LOC123095906 UDP-glucose 6-dehydrogenase, Triticum aestivum

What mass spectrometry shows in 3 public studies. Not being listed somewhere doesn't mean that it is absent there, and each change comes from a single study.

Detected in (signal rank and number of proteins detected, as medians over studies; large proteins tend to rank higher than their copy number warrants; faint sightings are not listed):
root  no. 2100 of 6100 (1 study)
sourdough (microbial community with Triticum aestivum)  no. 1400 of 2500 (1 study)
leaf  no. 2500 of 4100 (1 study)

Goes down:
leaves of hydroponically grown wheat seedlings (cultivar Leningradskaya 6) | drought (20% PEG-6000, 8 days) vs control | 1.5-fold (n=3)